ABCF3 (ATP binding cassette subfamily F member 3) in Chlorocebus sabaeus

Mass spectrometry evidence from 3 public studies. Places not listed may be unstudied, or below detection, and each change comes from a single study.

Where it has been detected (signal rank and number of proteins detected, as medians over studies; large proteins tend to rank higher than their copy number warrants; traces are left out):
- COS-7 cells; no. 2100 of 7900 (1 study)
- Vero E6 cells (Chlorocebus sabaeus with Severe acute respiratory syndrome coronavirus 2); no. 2600 of 5200 (2 studies, 2300 to 2900)
- Vero E6 cells; no. 3000 of 5100 (2 studies, 2800 to 3300)